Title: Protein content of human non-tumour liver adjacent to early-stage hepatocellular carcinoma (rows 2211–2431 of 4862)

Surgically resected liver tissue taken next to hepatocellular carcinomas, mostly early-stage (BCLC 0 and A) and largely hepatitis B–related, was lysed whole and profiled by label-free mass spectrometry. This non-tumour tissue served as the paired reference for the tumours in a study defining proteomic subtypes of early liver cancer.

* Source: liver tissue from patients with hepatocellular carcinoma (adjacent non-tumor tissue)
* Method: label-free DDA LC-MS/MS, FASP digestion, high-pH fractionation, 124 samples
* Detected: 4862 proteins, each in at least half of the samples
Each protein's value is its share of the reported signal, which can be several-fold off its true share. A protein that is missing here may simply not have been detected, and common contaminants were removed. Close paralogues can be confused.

NDUFA6 (NADH dehydrogenase [ubiquinone] 1 alpha subcomplex subunit 6) [P56556]: 16 ppm; ATAD1 (Outer mitochondrial transmembrane helix translocase) [Q8NBU5]: 16 ppm; CLMN (Calmin) [Q96JQ2]: 16 ppm; EARS2 (Nondiscriminating glutamyl-tRNA synthetase EARS2, mitochondrial) [Q5JPH6]: 16 ppm; PIP4K2A (Phosphatidylinositol 5-phosphate 4-kinase type-2 alpha) [P48426]: 16 ppm; CRKL (Crk-like protein) [P46109]: 16 ppm; NUDT2 (Bis(5'-nucleosyl)-tetraphosphatase [asymmetrical]) [P50583]: 16 ppm; KANK2 (KN motif and ankyrin repeat domain-containing protein 2) [Q63ZY3]: 16 ppm; NUBP2 (Cytosolic Fe-S cluster assembly factor NUBP2) [Q9Y5Y2]: 16 ppm; PPP3CA (Protein phosphatase 3 catalytic subunit alpha) [Q08209]: 16 ppm; NDUFB8 (NADH dehydrogenase [ubiquinone] 1 beta subcomplex subunit 8, mitochondrial) [O95169]: 16 ppm; SAE1 (SUMO-activating enzyme subunit 1) [Q9UBE0]: 16 ppm; PNPT1 (Polyribonucleotide nucleotidyltransferase 1, mitochondrial) [Q8TCS8]: 16 ppm; IYD (Iodotyrosine deiodinase 1) [Q6PHW0]: 16 ppm; LAMTOR1 (Ragulator complex protein LAMTOR1) [Q6IAA8]: 16 ppm; EIF2A (Eukaryotic translation initiation factor 2A) [Q9BY44]: 16 ppm; ARHGEF10L (Rho guanine nucleotide exchange factor 10-like protein) [Q9HCE6]: 16 ppm; NFKB1 (Nuclear factor NF-kappa-B p105 subunit) [P19838]: 16 ppm; ARHGAP35 (Rho GTPase-activating protein 35) [Q9NRY4]: 16 ppm; ABCB1 (ATP-dependent translocase ABCB1) [P08183]: 15 ppm; SUSD2 (Sushi domain-containing protein 2) [Q9UGT4]: 15 ppm; AIP (AH receptor-interacting protein) [O00170]: 15 ppm; IFI30 (Gamma-interferon-inducible lysosomal thiol reductase) [P13284]: 15 ppm; HGS (Hepatocyte growth factor-regulated tyrosine kinase substrate) [O14964]: 15 ppm; RPRD1B (Regulation of nuclear pre-mRNA domain-containing protein 1B) [Q9NQG5]: 15 ppm; TBC1D15 (TBC1 domain family member 15) [Q8TC07]: 15 ppm; STAT5B (Signal transducer and activator of transcription 5B) [P51692]: 15 ppm; CLEC4G (C-type lectin domain family 4 member G) [Q6UXB4]: 15 ppm.
ATP6V1C1 (V-type proton ATPase subunit C 1) [P21283]: 15 ppm; GLUD2 (Glutamate dehydrogenase 2, mitochondrial) [P49448]: 15 ppm; AP3B1 (AP-3 complex subunit beta-1) [O00203]: 15 ppm; CHMP4B (Charged multivesicular body protein 4b) [Q9H444]: 15 ppm; LSM8 (U6 snRNA-associated Sm-like protein LSm8) [O95777]: 15 ppm; CYBA (Cytochrome b-245 light chain) [P13498]: 15 ppm; ARPC5L (Actin-related protein 2/3 complex subunit 5-like protein) [Q9BPX5]: 15 ppm; EIF2AK2 (Interferon-induced, double-stranded RNA-activated protein kinase) [P19525]: 15 ppm; GNPAT (Dihydroxyacetone phosphate acyltransferase) [O15228]: 15 ppm; TMCO1 (Calcium load-activated calcium channel) [Q9UM00]: 15 ppm; CLCC1 (Chloride channel CLIC-like protein 1) [Q96S66]: 15 ppm; COQ3 (Ubiquinone biosynthesis O-methyltransferase, mitochondrial) [Q9NZJ6]: 15 ppm; RTN1 (Reticulon-1) [Q16799]: 15 ppm; PPM1F (Protein phosphatase 1F) [P49593]: 15 ppm; SNAP23 (Synaptosomal-associated protein 23) [O00161]: 15 ppm; CYP2C19 (Cytochrome P450 2C19) [P33261]: 15 ppm; STAB2 (Stabilin-2) [Q8WWQ8]: 15 ppm; MTOR (Serine/threonine-protein kinase mTOR) [P42345]: 15 ppm; ARL3 (ADP-ribosylation factor-like protein 3) [P36405]: 15 ppm; ARHGEF1 (Rho guanine nucleotide exchange factor 1) [Q92888]: 15 ppm; ARFGEF2 (Brefeldin A-inhibited guanine nucleotide-exchange protein 2) [Q9Y6D5]: 15 ppm; CAD (Multifunctional protein CAD) [P27708]: 15 ppm; C8B (Complement component C8 beta chain) [P07358]: 15 ppm; PTGR3 (Prostaglandin reductase 3) [Q8N4Q0]: 15 ppm; EIF2B2 (Translation initiation factor eIF2B subunit beta) [P49770]: 15 ppm; AGPAT3 (1-acyl-sn-glycerol-3-phosphate acyltransferase gamma) [Q9NRZ7]: 15 ppm; RABEP1 (Rab GTPase-binding effector protein 1) [Q15276]: 15 ppm; PKP2 (Plakophilin-2) [Q99959]: 15 ppm.
CSNK2B (Casein kinase II subunit beta) [P67870]: 15 ppm; SYAP1 (Synapse-associated protein 1) [Q96A49]: 15 ppm; GOLGA2 (Golgin subfamily A member 2) [Q08379]: 15 ppm; ANK3 (Ankyrin-3) [Q12955]: 15 ppm; TRA2B (Transformer-2 protein homolog beta) [P62995]: 15 ppm; LRRC40 (Leucine-rich repeat-containing protein 40) [Q9H9A6]: 15 ppm; GNA11 (Guanine nucleotide-binding protein subunit alpha-11) [P29992]: 15 ppm; LPGAT1 (Acyl-CoA:lysophosphatidylglycerol acyltransferase 1) [Q92604]: 15 ppm; NDUFA3 (NADH dehydrogenase [ubiquinone] 1 alpha subcomplex subunit 3) [O95167]: 15 ppm; ACP2 (Lysosomal acid phosphatase) [P11117]: 15 ppm; RPS6KA3 (Ribosomal protein S6 kinase alpha-3) [P51812]: 14 ppm; MFN2 (Mitofusin-2) [O95140]: 14 ppm; OGFR (Opioid growth factor receptor) [Q9NZT2]: 14 ppm; S100A16 (Protein S100-A16) [Q96FQ6]: 14 ppm; MAP1S (Microtubule-associated protein 1S) [Q66K74]: 14 ppm; HBS1L (HBS1-like protein) [Q9Y450]: 14 ppm; CYP4F3 (Cytochrome P450 4F3) [Q08477]: 14 ppm; ANP32B (Acidic leucine-rich nuclear phosphoprotein 32 family member B) [Q92688]: 14 ppm; DYNLL1 (Dynein light chain 1, cytoplasmic) [P63167]: 14 ppm; AKT1 (RAC-alpha serine/threonine-protein kinase) [P31749]: 14 ppm; BTF3L4 (Transcription factor BTF3 homolog 4) [Q96K17]: 14 ppm; SLC27A3 (Long-chain fatty acid transport protein 3) [Q5K4L6]: 14 ppm; SQLE (Squalene monooxygenase) [Q14534]: 14 ppm; FYCO1 (FYVE and coiled-coil domain-containing protein 1) [Q9BQS8]: 14 ppm; ADPRS (ADP-ribosylhydrolase ARH3) [Q9NX46]: 14 ppm; PEX14 (Peroxisomal membrane protein PEX14) [O75381]: 14 ppm; PRTN3 (Myeloblastin) [P24158]: 14 ppm; D2HGDH (D-2-hydroxyglutarate dehydrogenase, mitochondrial) [Q8N465]: 14 ppm.
RPL39P5/RPL39 (Putative ribosomal protein eL39-like 5) [Q59GN2]: 14 ppm; IGKV3-11 (Immunoglobulin kappa variable 3-11) [P04433]: 14 ppm; IPO9 (Importin-9) [Q96P70]: 14 ppm; TBXAS1 (Thromboxane-A synthase) [P24557]: 14 ppm; STAT2 (Signal transducer and activator of transcription 2) [P52630]: 14 ppm; WDR44 (WD repeat-containing protein 44) [Q5JSH3]: 14 ppm; CHCHD2 (Coiled-coil-helix-coiled-coil-helix domain-containing protein 2) [Q9Y6H1]: 14 ppm; NRDC (Nardilysin) [O43847]: 14 ppm; CTSS (Cathepsin S) [P25774]: 14 ppm; SEPTIN10 (Septin-10) [Q9P0V9]: 14 ppm; ZNF207 (BUB3-interacting and GLEBS motif-containing protein ZNF207) [O43670]: 14 ppm; GRIPAP1 (GRIP1-associated protein 1) [Q4V328]: 14 ppm; NOP56 (Nucleolar protein 56) [O00567]: 14 ppm; PPIL1 (Peptidyl-prolyl cis-trans isomerase-like 1) [Q9Y3C6]: 14 ppm; RPA3 (Replication protein A 14 kDa subunit) [P35244]: 14 ppm; FKBP8 (Peptidyl-prolyl cis-trans isomerase FKBP8) [Q14318]: 14 ppm; CD302 (CD302 antigen) [Q8IX05]: 14 ppm; RAD50 (DNA repair protein RAD50) [Q92878]: 14 ppm; NOP58 (Nucleolar protein 58) [Q9Y2X3]: 14 ppm; VPS35L (VPS35 endosomal protein-sorting factor-like) [Q7Z3J2]: 14 ppm; EIF2B5 (Translation initiation factor eIF2B subunit epsilon) [Q13144]: 14 ppm; CAPG (Macrophage-capping protein) [P40121]: 14 ppm; EIF2B3 (Translation initiation factor eIF2B subunit gamma) [Q9NR50]: 14 ppm; RAB32 (Ras-related protein Rab-32) [Q13637]: 14 ppm; ABHD16A (Phosphatidylserine lipase ABHD16A) [O95870]: 14 ppm; HOOK1 (Protein Hook homolog 1) [Q9UJC3]: 14 ppm; MAN2C1 (Alpha-mannosidase 2C1) [Q9NTJ4]: 14 ppm; PTGFRN (Prostaglandin F2 receptor negative regulator) [Q9P2B2]: 14 ppm.
LUC7L2 (Putative RNA-binding protein Luc7-like 2) [Q9Y383]: 14 ppm; DIAPH2 (Protein diaphanous homolog 2) [O60879]: 14 ppm; ATP6V0D1 (V-type proton ATPase subunit d 1) [P61421]: 14 ppm; SIRT3 (NAD-dependent protein deacetylase sirtuin-3, mitochondrial) [Q9NTG7]: 14 ppm; TOR1AIP1 (Torsin-1A-interacting protein 1) [Q5JTV8]: 14 ppm; VPS26B (Vacuolar protein sorting-associated protein 26B) [Q4G0F5]: 14 ppm; CBX3 (Chromobox protein homolog 3) [Q13185]: 14 ppm; LBR (Delta(14)-sterol reductase LBR) [Q14739]: 14 ppm; FKBP15 (FK506-binding protein 15) [Q5T1M5]: 14 ppm; CTPS1 (CTP synthase 1) [P17812]: 14 ppm; RAB35 (Ras-related protein Rab-35) [Q15286]: 14 ppm; RBM8A (RNA-binding protein 8A) [Q9Y5S9]: 14 ppm; ANXA3 (Annexin A3) [P12429]: 14 ppm; ITGAV (Integrin alpha-V) [P06756]: 14 ppm; RPE (Ribulose-phosphate 3-epimerase) [Q96AT9]: 14 ppm; CD44 (CD44 antigen) [P16070]: 14 ppm; THY1 (Thy-1 membrane glycoprotein) [P04216]: 14 ppm; PIN1 (Peptidyl-prolyl cis-trans isomerase NIMA-interacting 1) [Q13526]: 14 ppm; IGSF8 (Immunoglobulin superfamily member 8) [Q969P0]: 13 ppm; FABP3 (Fatty acid-binding protein, heart) [P05413]: 13 ppm; SLC25A18 (Mitochondrial glutamate carrier 2) [Q9H1K4]: 13 ppm; TK2 (Thymidine kinase 2, mitochondrial) [O00142]: 13 ppm; NAE1 (NEDD8-activating enzyme E1 regulatory subunit) [Q13564]: 13 ppm; STXBP2 (Syntaxin-binding protein 2) [Q15833]: 13 ppm; JCHAIN (Immunoglobulin J chain) [P01591]: 13 ppm; GAS2 (Growth arrest-specific protein 2) [O43903]: 13 ppm; GOLIM4 (Golgi integral membrane protein 4) [O00461]: 13 ppm; RUFY1 (RUN and FYVE domain-containing protein 1) [Q96T51]: 13 ppm.
DDX42 (ATP-dependent RNA helicase DDX42) [Q86XP3]: 13 ppm; EWSR1 (RNA-binding protein EWS) [Q01844]: 13 ppm; RDH14 (Retinol dehydrogenase 14) [Q9HBH5]: 13 ppm; VAC14 (Protein VAC14 homolog) [Q08AM6]: 13 ppm; PPIL3 (Peptidyl-prolyl cis-trans isomerase-like 3) [Q9H2H8]: 13 ppm; MAPRE2 (Microtubule-associated protein RP/EB family member 2) [Q15555]: 13 ppm; NFU1 (NFU1 iron-sulfur cluster scaffold homolog, mitochondrial) [Q9UMS0]: 13 ppm; RFTN1 (Raftlin) [Q14699]: 13 ppm; HLA-G (HLA class I histocompatibility antigen, alpha chain G) [P17693]: 13 ppm; GOSR2 (Golgi SNAP receptor complex member 2) [O14653]: 13 ppm; OPA3 (Optic atrophy 3 protein) [Q9H6K4]: 13 ppm; TCEA1 (Transcription elongation factor A protein 1) [P23193]: 13 ppm; ELANE (Neutrophil elastase) [P08246]: 13 ppm; COLGALT1 (Procollagen galactosyltransferase 1) [Q8NBJ5]: 13 ppm; RBBP4 (Histone-binding protein RBBP4) [Q09028]: 13 ppm; IGKV4-1 (Immunoglobulin kappa variable 4-1) [P06312]: 13 ppm; SRRM2 (Serine/arginine repetitive matrix protein 2) [Q9UQ35]: 13 ppm; PPP2R5D (Serine/threonine-protein phosphatase 2A 56 kDa regulatory subunit delta isoform) [Q14738]: 13 ppm; GBF1 (Golgi-specific brefeldin A-resistance guanine nucleotide exchange factor 1) [Q92538]: 13 ppm; MX1 (Interferon-induced GTP-binding protein Mx1) [P20591]: 13 ppm; PXN (Paxillin) [P49023]: 13 ppm; VPS13C (Intermembrane lipid transfer protein VPS13C) [Q709C8]: 13 ppm; ABHD6 (Monoacylglycerol lipase ABHD6) [Q9BV23]: 13 ppm; EIF2B4 (Translation initiation factor eIF2B subunit delta) [Q9UI10]: 13 ppm; HPCAL1 (Hippocalcin-like protein 1) [P37235]: 13 ppm; GHDC (GH3 domain-containing protein) [Q8N2G8]: 13 ppm; NCALD (Neurocalcin-delta) [P61601]: 13 ppm; SH3GL1 (Endophilin-A2) [Q99961]: 13 ppm.
HCFC1 (Host cell factor 1) [P51610]: 13 ppm; SERPINA6 (Corticosteroid-binding globulin) [P08185]: 13 ppm; SLC22A9 (Organic anion transporter 7) [Q8IVM8]: 13 ppm; TMEM82 (Transmembrane protein 82) [A0PJX8]: 13 ppm; PRKACG (cAMP-dependent protein kinase catalytic subunit gamma) [P22612]: 13 ppm; BCLAF1 (Bcl-2-associated transcription factor 1) [Q9NYF8]: 13 ppm; MFAP4 (Microfibril-associated glycoprotein 4) [P55083]: 13 ppm; UFD1 (Ubiquitin recognition factor in ER-associated degradation protein 1) [Q92890]: 13 ppm; TSPAN8 (Tetraspanin-8) [P19075]: 13 ppm; VPS36 (Vacuolar protein-sorting-associated protein 36) [Q86VN1]: 13 ppm; LANCL2 (LanC-like protein 2) [Q9NS86]: 13 ppm; NAGLU (Alpha-N-acetylglucosaminidase) [P54802]: 13 ppm; CARS2 (Probable cysteine--tRNA ligase, mitochondrial) [Q9HA77]: 13 ppm; NAA15 (N-alpha-acetyltransferase 15, NatA auxiliary subunit) [Q9BXJ9]: 13 ppm; TUBB6 (Tubulin beta-6 chain) [Q9BUF5]: 13 ppm; SPATS2L (SPATS2-like protein) [Q9NUQ6]: 13 ppm; SEPTIN8 (Septin-8) [Q92599]: 13 ppm; WASHC5 (WASH complex subunit 5) [Q12768]: 13 ppm; TSC1 (Hamartin) [Q92574]: 13 ppm; COQ7 (NADPH-dependent 3-demethoxyubiquinone 3-hydroxylase, mitochondrial) [Q99807]: 13 ppm; CD2AP (CD2-associated protein) [Q9Y5K6]: 13 ppm; NDUFC2/NDUFC2-KCTD14 (NADH dehydrogenase [ubiquinone] 1 subunit C2) [O95298]: 13 ppm; LSM5 (U6 snRNA-associated Sm-like protein LSm5) [Q9Y4Y9]: 13 ppm; RBM14 (RNA-binding protein 14) [Q96PK6]: 13 ppm; RAPH1 (Ras-associated and pleckstrin homology domains-containing protein 1) [Q70E73]: 13 ppm; FXN (Frataxin, mitochondrial) [Q16595]: 13 ppm; LSM2 (U6 snRNA-associated Sm-like protein LSm2) [Q9Y333]: 13 ppm; YARS2 (Tyrosine--tRNA ligase, mitochondrial) [Q9Y2Z4]: 13 ppm.
ARFGAP2 (ADP-ribosylation factor GTPase-activating protein 2) [Q8N6H7]: 13 ppm; CYP7B1 (Cytochrome P450 7B1) [O75881]: 13 ppm; SGTA (Small glutamine-rich tetratricopeptide repeat-containing protein alpha) [O43765]: 13 ppm; PPP6C (Serine/threonine-protein phosphatase 6 catalytic subunit) [O00743]: 12 ppm; SRI (Sorcin) [P30626]: 12 ppm; CEACAM1 (Cell adhesion molecule CEACAM1) [P13688]: 12 ppm; C8G (Complement component C8 gamma chain) [P07360]: 12 ppm; ELP1 (Elongator complex protein 1) [O95163]: 12 ppm; TM9SF4 (Transmembrane 9 superfamily member 4) [Q92544]: 12 ppm; ITPA (Inosine triphosphate pyrophosphatase) [Q9BY32]: 12 ppm; MECR (Enoyl-[acyl-carrier-protein] reductase, mitochondrial) [Q9BV79]: 12 ppm; DDX46 (Probable ATP-dependent RNA helicase DDX46) [Q7L014]: 12 ppm; AP3D1 (AP-3 complex subunit delta-1) [O14617]: 12 ppm; RAB5A (Ras-related protein Rab-5A) [P20339]: 12 ppm; IFI35 (Interferon-induced 35 kDa protein) [P80217]: 12 ppm; YAP1 (Transcriptional coactivator YAP1) [P46937]: 12 ppm; HMBS (Porphobilinogen deaminase) [P08397]: 12 ppm; ERG28 (Ergosterol biosynthetic protein 28 homolog) [Q9UKR5]: 12 ppm; ACIN1 (Apoptotic chromatin condensation inducer in the nucleus) [Q9UKV3]: 12 ppm; HMMR (Hyaluronan mediated motility receptor) [O75330]: 12 ppm; HINT3 (Adenosine 5'-monophosphoramidase HINT3) [Q9NQE9]: 12 ppm; LAMTOR5 (Ragulator complex protein LAMTOR5) [O43504]: 12 ppm; TSPAN6 (Tetraspanin-6) [O43657]: 12 ppm; SQSTM1 (Sequestosome-1) [Q13501]: 12 ppm; IFI16 (Gamma-interferon-inducible protein 16) [Q16666]: 12 ppm.